**Tmem219, Insulin-like growth factor-binding protein 3 receptor in Mus musculus [Q9D123]**

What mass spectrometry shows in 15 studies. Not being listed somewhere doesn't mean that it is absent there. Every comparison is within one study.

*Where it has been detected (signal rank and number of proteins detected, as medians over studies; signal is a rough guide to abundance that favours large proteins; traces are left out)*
liver-recruited macrophages: rank 1400 of 4600 (1 study)
mast cells: rank 2400 of 6600 (1 study)
pancreas: rank 3100 of 7400 (2 studies, 2900 to 3300)
liver: rank 4400 of 8700 (2 studies, 3300 to 5500)
microglia: rank 4400 of 7000 (1 study)
cultured microglia: rank 4800 of 7000 (1 study)
pancreatic islets: rank 4900 of 7200 (2 studies, 4000 to 5800)
intestine: rank 5300 of 8000 (1 study)
embryonic fibroblasts: rank 6000 of 8800 (1 study)

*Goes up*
immortalized adult-derived mouse microglial (IMG) cells | LPS (24 h) vs untreated, in wild type cells | 1.5x (n=3)

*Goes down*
membrane fraction of bone marrow cells from INR leukemic mice co-cultured with bone marrow endothelial cells | Compound 27 Elovl1 inhibitor (7 days) vs vehicle | 1.6x (n=3)
C2C12 mouse myotubes | T-cadherin siRNA vs control siRNA | 1.9x (n=4)
subcutaneous white adipose tissue of male C57BL/6J mice | cold (5 °C) vs thermoneutral (30 °C), 3 weeks | quantified only in sWAT thermoneutral (n=5)